ZMO1844, Oxidoreductase domain protein, Zymomonas mobilis

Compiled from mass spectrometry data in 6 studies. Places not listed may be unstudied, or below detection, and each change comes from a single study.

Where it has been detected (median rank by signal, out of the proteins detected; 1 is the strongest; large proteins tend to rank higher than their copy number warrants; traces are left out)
- cultured cells	rank 400 of 1500 (6 studies, 380 to 480)

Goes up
- cellobiose-adapted growth vs glucose growth, in cell pellets of Zymomonas mobilis ZM4 expressing Caulobacter crescentus glycosyl hydrolase GH3: 2.8-fold (n=3)
- sucrose-adapted growth vs glucose growth, in cell pellets of Zymomonas mobilis ZM4 expressing Caulobacter crescentus glycosyl hydrolase GH3: 1.5-fold (n=3)
- cellobiose-adapted growth vs glucose growth, in extracellular fraction (culture supernatant) of Zymomonas mobilis ZM4 expressing Caulobacter crescentus glycosyl hydrolase GH3: 1.7-fold (n=3)
- 0.1 M isobutanol vs untreated minimal medium, in Zymomonas mobilis ZM4 cultures grown anaerobically: 1.7-fold (n=4)
- 0.15 M isobutanol vs untreated minimal medium, in Zymomonas mobilis ZM4 cultures grown anaerobically: 2.7-fold (n=4)